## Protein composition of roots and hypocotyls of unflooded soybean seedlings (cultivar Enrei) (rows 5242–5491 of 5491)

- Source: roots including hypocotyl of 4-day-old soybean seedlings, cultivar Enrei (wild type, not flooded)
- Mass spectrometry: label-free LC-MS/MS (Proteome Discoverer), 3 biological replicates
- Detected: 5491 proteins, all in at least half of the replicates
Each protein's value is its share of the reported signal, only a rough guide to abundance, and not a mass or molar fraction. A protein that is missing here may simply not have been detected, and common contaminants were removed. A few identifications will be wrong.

- LOC100782481 PH domain-containing protein: 1.2 ppm
- LOC100784483 AAA domain-containing protein: 1.2 ppm
- LOC100793620 D-fructose-1,6-bisphosphate 1-phosphohydrolase: 1.2 ppm
- LOC100804350 Peroxidase: 1.2 ppm
- LOC100784082 COP1-interacting protein 7: 1.2 ppm
- LOC100804325 Cytoplasmic tRNA 2-thiolation protein 2: 1.2 ppm
- GLYMA_09G278600 VHS domain-containing protein: 1.2 ppm, detected in 2 of 3
- GLYMA_19G151500 Vacuolar ATPase assembly protein VMA22: 1.2 ppm
- LOC100306133 Lipocln_cytosolic_FA-bd_dom domain-containing protein: 1.2 ppm
- LOC100777747 VHS domain-containing protein: 1.2 ppm
- LOC100799260 Protein kinase domain-containing protein: 1.2 ppm, detected in 2 of 3
- LOC100795939 GRIP domain-containing protein: 1.2 ppm
- LOC100782332 GTP cyclohydrolase II: 1.2 ppm
- LOC100787103 Cytidine deaminase: 1.2 ppm
- LOC100804606 Uncharacterized protein: 1.2 ppm
- LOC100813817 Uncharacterized protein: 1.2 ppm
- LOC100788817 Conserved oligomeric Golgi complex subunit 1: 1.2 ppm
- LOC100820344 RRM domain-containing protein: 1.2 ppm
- LOC100527219 Acid phosphatase: 1.2 ppm
- LOC100776136 Nucleolar complex protein 3 homolog: 1.2 ppm
- LOC100783318 Alcohol dehydrogenase 1: 1.2 ppm, detected in 2 of 3
- LOC100812230 TOD1/MUCI70 glycosyltransferase-like domain-containing protein: 1.2 ppm
- LOC100780452 Arf-GAP domain-containing protein: 1.1 ppm
- LOC100804010 Dual specificity protein phosphatase 4: 1.1 ppm, detected in 2 of 3
- LOC100813407 PKS_ER domain-containing protein: 1.1 ppm
- LOC100781939 FYVE-type domain-containing protein: 1.1 ppm
- LOC100785240 PMR5N domain-containing protein: 1.1 ppm
- GLYMA_12G038600 Kinesin motor domain-containing protein: 1.1 ppm
- LOC100780532 UBX domain-containing protein: 1.1 ppm
- LOC100789659 t-SNARE coiled-coil homology domain-containing protein: 1.1 ppm, detected in 2 of 3
- GLYMA_18G129200 Phospholipid-transporting ATPase: 1.1 ppm
- LOC100810474 Glutathione hydrolase: 1.1 ppm, detected in 2 of 3
- GLYMA_11G165000 Transcription initiation factor TFIID subunit 15b: 1.1 ppm
- LOC100783340 COP9 signalosome complex subunit 3: 1.1 ppm
- LOC100797444 Dolichyl-diphosphooligosaccharide--protein glycosyltransferase subunit KCP2: 1.1 ppm
- LOC100785795 Altered inheritance of mitochondria protein 32: 1.1 ppm
- LOC100808271 Uncharacterized protein: 1.1 ppm
- LOC100804468 Uncharacterized protein: 1 ppm
- LOC100793809 Nicotinamide-nucleotide adenylyltransferase: 1 ppm, detected in 2 of 3
- LOC100794767 Carbohydrate kinase PfkB domain-containing protein: 1 ppm
- GLYMA_11G028700 Kinesin-like protein: 1 ppm
- LOC100785788 GH18 domain-containing protein: 1 ppm, detected in 2 of 3
- LOC100809874 t-SNARE coiled-coil homology domain-containing protein: 1 ppm
- LOC100794772 Epimerase domain-containing protein: 1 ppm
- LOC100811857 MFS domain-containing protein: 1 ppm
- LOC100305835 Ribonuclease H2 subunit B: 1 ppm
- LOC100819595 ATP-grasp domain-containing protein: 0.99 ppm, detected in 2 of 3
- LOC100775573 Vacuolar protein sorting-associated protein 35: 0.99 ppm, detected in 2 of 3
- LOC100792811 Fucosyltransferase: 0.98 ppm
- GLYMA_17G260100 PKS_ER domain-containing protein: 0.98 ppm
- LOC100804567 HTH cro/C1-type domain-containing protein: 0.97 ppm
- LOC100789935 WD_REPEATS_REGION domain-containing protein: 0.95 ppm
- LOC100804069 Pentacotripeptide-repeat region of PRORP domain-containing protein: 0.95 ppm
- LOC100807448 Ferulate 5-hydroxylase: 0.95 ppm
- LOC100808598 SAM_MT_RSMB_NOP domain-containing protein: 0.94 ppm
- LOC100791316 RING-type domain-containing protein: 0.92 ppm
- LOC100817413 THO complex subunit 2: 0.92 ppm
- LOC100781583 Protein kinase domain-containing protein: 0.92 ppm
- LOC100786478 ThiC-associated domain-containing protein: 0.92 ppm
- LOC100812783 AAA domain-containing protein: 0.91 ppm, detected in 2 of 3
- LOC100789660 Ketoreductase domain-containing protein: 0.91 ppm
- LOC100818957 MFS domain-containing protein: 0.9 ppm, detected in 2 of 3
- LOC100810572 GPI inositol-deacylase: 0.89 ppm
- GLYMA_09G206500 RBR-type E3 ubiquitin transferase: 0.89 ppm
- LOC100803866 Importin N-terminal domain-containing protein: 0.89 ppm
- LOC100799878 RING-type E3 ubiquitin transferase: 0.89 ppm, detected in 2 of 3
- LOC100808312 Spindle assembly checkpoint component MAD1: 0.88 ppm
- LOC100500062 Calcyclin-binding protein: 0.88 ppm, detected in 2 of 3
- C6TCK6 REF/SRPP-like protein: 0.87 ppm
- LOC100806690 KOG2701 domain-containing protein: 0.87 ppm
- LOC100801817 Auxin-binding protein T85: 0.87 ppm, detected in 2 of 3
- GLYMA_04G238000 RRM domain-containing protein: 0.86 ppm
- LOC100798789 Mediator complex subunit 23: 0.86 ppm
- C6T0P2 Trafficking protein particle complex subunit: 0.86 ppm
- LOC100775279 HTH La-type RNA-binding domain-containing protein: 0.86 ppm
- GLYMA_19G144700 Uncharacterized protein: 0.86 ppm
- LOC100784873 Protein kinase domain-containing protein: 0.85 ppm
- LOC100799195 Fe2OG dioxygenase domain-containing protein: 0.85 ppm, detected in 2 of 3
- LOC100800725 TPR_REGION domain-containing protein: 0.84 ppm
- LOC100781668 RNA helicase: 0.84 ppm, detected in 2 of 3
- LOC100814855 Pescadillo homolog: 0.84 ppm, detected in 2 of 3
- LOC100800388 Methyltransferase: 0.84 ppm, detected in 2 of 3
- LOC100775592 Ribosomal_L12 domain-containing protein: 0.83 ppm
- LOC100786723 Phosphoinositide phosphatase SAC9: 0.83 ppm
- LOC100808855 RCC1-like domain-containing protein: 0.83 ppm
- GLYMA_12G225400 AtTam37 zinc finger domain-containing protein: 0.83 ppm
- GLYMA_17G128000 Malate synthase: 0.82 ppm, detected in 2 of 3
- LOC100812250 1,3-beta-glucan synthase: 0.82 ppm
- LOC100802089 K Homology domain-containing protein: 0.81 ppm
- C6TN54 Uncharacterized protein: 0.8 ppm
- LOC100792113 BSD domain-containing protein: 0.8 ppm
- LOC100813256 Protein kinase domain-containing protein: 0.79 ppm
- LOC100817191 BSD domain-containing protein: 0.79 ppm
- LOC100796614 ATP-dependent 6-phosphofructokinase: 0.79 ppm
- rpoC1 DNA-directed RNA polymerase subunit beta': 0.78 ppm
- LOC100797544 Lectin_legB domain-containing protein: 0.78 ppm
- LOC100778436 RNA helicase: 0.78 ppm
- LOC100786120 Splicing factor 3A subunit 1: 0.78 ppm, detected in 2 of 3
- LOC100818830 ATP:AMP phosphotransferase: 0.77 ppm
- LOC100809984 Protein kinase domain-containing protein: 0.77 ppm, detected in 2 of 3
- LOC100792975 Filament-like plant protein 7: 0.77 ppm
- LOC100805932 Histone-lysine N-methyltransferase, H3 lysine-9 specific SUVH1: 0.77 ppm
- LOC100782539 Methyltransferase: 0.76 ppm, detected in 2 of 3
- LOC100789252 Uncharacterized protein: 0.74 ppm, detected in 2 of 3
- LOC100788118 Plant intracellular Ras-group-related LRR protein 6: 0.74 ppm
- GLYMA_14G049200 Fe2OG dioxygenase domain-containing protein: 0.74 ppm
- LOC100790717 TPR_REGION domain-containing protein: 0.74 ppm
- LOC100527692 Uncharacterized protein: 0.73 ppm
- LOC100812004 Vacuolar protein 14 C-terminal Fig4-binding domain-containing protein: 0.73 ppm
- LOC100790963 Checkpoint protein: 0.73 ppm
- LOC100800355 Sialyltransferase-like protein: 0.71 ppm, detected in 2 of 3
- LOC100789022 PCI domain-containing protein: 0.71 ppm, detected in 2 of 3
- LOC100797095 Protein kinase domain-containing protein: 0.71 ppm, detected in 2 of 3
- LOC100818518 Branchpoint-bridging protein: 0.71 ppm
- LOC100801546 Histidine kinase: 0.7 ppm, detected in 2 of 3
- GLYMA_02G073600 Uncharacterized protein: 0.7 ppm
- LOC100799939 FAM91 C-terminal domain-containing protein: 0.7 ppm
- LOC100799669 Protein DGS1, mitochondrial: 0.7 ppm, detected in 2 of 3
- LOC100819389 Non-specific serine/threonine protein kinase: 0.7 ppm
- LOC100782006 Importin N-terminal domain-containing protein: 0.69 ppm
- LOC100778644 TPR_REGION domain-containing protein: 0.69 ppm
- LOC100809872 Oleosin: 0.68 ppm
- LOC100783681 Cell morphogenesis protein N-terminal domain-containing protein: 0.68 ppm, detected in 2 of 3
- LOC100793888 RNA-binding protein Luc7-like 2: 0.67 ppm, detected in 2 of 3
- C6T2R5 RNase H domain-containing protein: 0.67 ppm
- C6TKA8 Golgi SNAP receptor complex member 1: 0.66 ppm, detected in 2 of 3
- LOC100803377 non-specific serine/threonine protein kinase: 0.66 ppm
- GLYMA_17G250400 tRNA 4-demethylwyosine synthase (AdoMet-dependent): 0.66 ppm
- CYP82A2 Cytochrome P450 82A2: 0.65 ppm, detected in 2 of 3
- LOC100818258 Subtilisin-like protease: 0.65 ppm
- LOC100790796 AB hydrolase-1 domain-containing protein: 0.64 ppm, detected in 2 of 3
- LOC100810149 t-SNARE coiled-coil homology domain-containing protein: 0.63 ppm
- LOC100794903 GBF-interacting protein 1 N-terminal domain-containing protein: 0.63 ppm
- LOC100795588 Protein transport protein sec16: 0.63 ppm
- LOC100801407 ATP citrate synthase: 0.61 ppm, detected in 2 of 3
- LOC100807191 SAP domain-containing protein: 0.6 ppm, detected in 2 of 3
- LOC100810612 Protein kinase domain-containing protein: 0.59 ppm
- LOC100784689 PWWP domain-containing protein: 0.57 ppm, detected in 2 of 3
- LOC100792019 XS domain-containing protein: 0.57 ppm
- LOC100804531 TPR_REGION domain-containing protein: 0.57 ppm
- LOC100805294 Phospholipase D: 0.57 ppm
- LOC100784075 Uncharacterized protein: 0.55 ppm
- LOC106794208 HTH OST-type domain-containing protein: 0.55 ppm
- LOC100808507 Protein kinase domain-containing protein: 0.55 ppm
- MAT1 Maturation protein: 0.55 ppm
- LOC100786204 Methyltransferase type 11 domain-containing protein: 0.54 ppm, detected in 2 of 3
- LOC100805660 E3 ubiquitin-protein ligase: 0.54 ppm
- LOC100783880 Protein CROWDED NUCLEI 4: 0.54 ppm
- LOC100795330 Peroxisomal adenine nucleotide carrier 1: 0.5 ppm
- pgip1 Polygalacturonase inhibiting protein: 0.5 ppm, detected in 2 of 3
- LOC100815252 DIS3-like exonuclease 2: 0.49 ppm
- LOC100820207 RNA helicase: 0.49 ppm
- LOC100790260 MHD domain-containing protein: 0.49 ppm
- LOC100805487 G-patch domain-containing protein: 0.48 ppm
- LOC100814721 Rhamnogalacturonan endolyase: 0.48 ppm, detected in 2 of 3
- LOC100806152 DUF6817 domain-containing protein: 0.48 ppm, detected in 2 of 3
- GLYMA_15G043600 non-specific serine/threonine protein kinase: 0.47 ppm, detected in 2 of 3
- LOC100305759 Prefoldin subunit 3: 0.47 ppm
- LOC100787290 DNA helicase: 0.46 ppm, detected in 2 of 3
- GLYMA_14G101900 Transmembrane protein: 0.46 ppm
- GLYMA_05G198300 non-specific serine/threonine protein kinase: 0.44 ppm, detected in 2 of 3
- LOC100791195 WD_REPEATS_REGION domain-containing protein: 0.44 ppm
- LOC100780720 Rab-GAP TBC domain-containing protein: 0.44 ppm, detected in 2 of 3
- LOC100795376 Smg4_UPF3 domain-containing protein: 0.44 ppm
- LOC100807910 AIG1-type G domain-containing protein: 0.43 ppm
- LOC100788391 ABC transporter B family member 13: 0.43 ppm
- LOC100793152 Virilizer N-terminal domain-containing protein: 0.42 ppm
- LOC100813734 PWWP domain-containing protein: 0.42 ppm
- LOC100803436 Rhodanese domain-containing protein: 0.41 ppm
- FG3 UDP-glycosyltransferase 79B30: 0.39 ppm
- LOC100811024 Reticulon-like protein: 0.39 ppm, detected in 2 of 3
- GLYMA_05G047400 AAA domain-containing protein: 0.38 ppm
- LOC100789934 EF-hand domain-containing protein: 0.37 ppm
- LOC100789688 Xpo1 domain-containing protein: 0.37 ppm
- LOC100803176 dihydrolipoyl dehydrogenase: 0.36 ppm
- ALDH11A3 Aldedh domain-containing protein: 0.36 ppm, detected in 2 of 3
- LOC100775602 TOG domain-containing protein: 0.36 ppm
- LOC100776298 EF-hand domain-containing protein: 0.35 ppm
- LOC100785800 MLO-like protein: 0.35 ppm, detected in 2 of 3
- LOC100809372 GBF-interacting protein 1 N-terminal domain-containing protein: 0.34 ppm, detected in 2 of 3
- LOC100777451 WD repeat-containing protein 55: 0.34 ppm
- LOC100820567 ZF-HD dimerization-type domain-containing protein: 0.34 ppm
- LOC100803396 GrpE protein homolog: 0.33 ppm
- LOC100305725 MSP domain-containing protein: 0.33 ppm
- C6T7U9 Mitochondrial outer membrane protein porin 6: 0.32 ppm
- LOC100804112 Protein-serine/threonine phosphatase: 0.31 ppm
- LOC100789240 Peptidase A1 domain-containing protein: 0.31 ppm
- C6TM76 DUF1279 domain-containing protein: 0.3 ppm
- SEO-F3 Sieve element occlusion by forisomes 3: 0.29 ppm
- LOC100805286 Transmembrane protein 214-A: 0.29 ppm
- LOC100808226 WEB family protein: 0.28 ppm
- GLYMA_01G093900 Importin N-terminal domain-containing protein: 0.27 ppm
- LOC100818319 GH10 domain-containing protein: 0.26 ppm
- LOC100818149 Selenoprotein H: 0.26 ppm, detected in 2 of 3
- LOC100810228 Oxysterol-binding protein: 0.25 ppm
- LOC100778712 Structural maintenance of chromosomes protein: 0.25 ppm, detected in 2 of 3
- LOC100812754 LsmAD domain-containing protein: 0.25 ppm, detected in 2 of 3
- LOC100784830 Ribosomal protein L13a: 0.25 ppm
- LOC100814013 Mitogen-activated protein kinase: 0.24 ppm
- LOC100803350 Helicase ATP-binding domain-containing protein: 0.24 ppm
- LOC100801946 Protein kinase domain-containing protein: 0.24 ppm
- LOC100819563 CTP synthase: 0.24 ppm
- LOC100818340 HotDog ACOT-type domain-containing protein: 0.23 ppm
- LOC100800998 G-patch domain-containing protein: 0.23 ppm
- LOC100818682 Ribosome biogenesis protein WDR12 homolog: 0.23 ppm
- LOC100779171 Coronatine-insensitive protein 1: 0.22 ppm
- LOC100778086 Glycosyltransferase: 0.21 ppm
- C6T4G1 DUF1068 domain-containing protein: 0.2 ppm
- PHR3 HTH myb-type domain-containing protein: 0.2 ppm
- LOC100795537 DUF7725 domain-containing protein: 0.19 ppm
- LOC100798527 Nucleoporin Nup133/Nup155-like N-terminal domain-containing protein: 0.19 ppm
- GLYMA_07G096000 non-specific serine/threonine protein kinase: 0.18 ppm
- LOC100781496 J domain-containing protein: 0.18 ppm
- C6T2T3 Fe2OG dioxygenase domain-containing protein: 0.17 ppm
- SPY1 Probable UDP-N-acetylglucosamine--peptide N-acetylglucosaminyltransferase SPINDLY: 0.17 ppm
- LOC100789174 Filament-like plant protein 4: 0.16 ppm
- GLYMA_13G070500 BAH domain-containing protein: 0.16 ppm
- LOC100790833 5'-nucleotidase: 0.15 ppm
- LOC100777579 ACB domain-containing protein: 0.15 ppm
- HB2 Anaerobic nitrite reductase Hb2: 0.15 ppm, detected in 2 of 3
- C6TAM6 Uncharacterized protein: 0.14 ppm
- GLYMA_13G270300 ALOG domain-containing protein: 0.14 ppm
- LOC100816243 AT-hook motif nuclear-localized protein: 0.14 ppm
- LOC100802638 ABC1 atypical kinase-like domain-containing protein: 0.13 ppm
- LOC100818300 RRM domain-containing protein: 0.12 ppm, detected in 2 of 3
- GLYMA_07G198500 S5 DRBM domain-containing protein: 0.12 ppm
- ALDH22A3 Aldedh domain-containing protein: 0.12 ppm
- LOC100796006 Uncharacterized protein: 0.11 ppm
- LOC100804157 K Homology domain-containing protein: 0.1 ppm
- LOC100778164 AAA domain-containing protein: 0.1 ppm
- LOC102662021 Phthiocerol/phthiodiolone dimycocerosyl transferase C-terminal domain-containing protein: 0.1 ppm
- GLYMA_07G041900 Nuclear pore protein: 0.089 ppm
- LOC100812716 Peptidase_S9 domain-containing protein: 0.085 ppm
- LOC100784904 Threonyl-tRNA synthetase: 0.085 ppm
- LOC100819268 TRAF-type domain-containing protein: 0.081 ppm
- LOC100819711 Uncharacterized protein: 0.078 ppm, detected in 2 of 3
- LOC100791162 WPP domain-containing protein: 0.074 ppm
- C6TA63 Vacuole membrane protein KMS1: 0.074 ppm
- GLYMA_03G248800 GTD-binding domain-containing protein: 0.07 ppm, detected in 2 of 3
- C6SZ11 Uncharacterized protein: 0.065 ppm
- LOC100818172 BAT2 N-terminal domain-containing protein: 0.064 ppm
- LOC100778046 NAB domain-containing protein: 0.057 ppm
- LOC100805038 DEX1 C-terminal domain-containing protein: 0.055 ppm
- LOC100818117 Clathrin light chain: 0.052 ppm
- LOC102661134 HTH OST-type domain-containing protein: 0.042 ppm, detected in 2 of 3
- LOC100809198 ENTH domain-containing protein: 0.042 ppm
- LOC100804644 TPX2 domain-containing protein: 0.032 ppm
- LOC100802051 ACB domain-containing protein: 0.031 ppm
- LOC100790475 Uncharacterized protein: 0.03 ppm
- LOC100811056 RRM domain-containing protein: 0.026 ppm